## asnS – Asparagine--tRNA ligase in Bacillus subtilis

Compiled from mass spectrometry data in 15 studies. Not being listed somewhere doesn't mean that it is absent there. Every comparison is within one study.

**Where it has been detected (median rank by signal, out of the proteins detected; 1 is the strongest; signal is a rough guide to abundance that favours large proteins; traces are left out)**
pellicle biofilm [rank 160 of 2500 (1 study)]
cultured cells [rank 130 of 1600 (9 studies, middle half 120 to 260)]
spores and germinating cells [rank 130 of 1500 (1 study)]
spores [rank 160 of 1500 (2 studies, 120 to 200)]

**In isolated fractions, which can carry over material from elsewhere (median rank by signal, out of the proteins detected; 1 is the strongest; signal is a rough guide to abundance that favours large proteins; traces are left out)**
cultured cells, soluble fraction [rank 89 of 1700 (1 study)]
cultured cells, cytosol [rank 170 of 930 (2 studies, 160 to 170)]

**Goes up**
Bacillus subtilis cultures grown in LB medium at 37 °C; ymcA deletion vs wild type, before heat shock: 1.9× (n=3)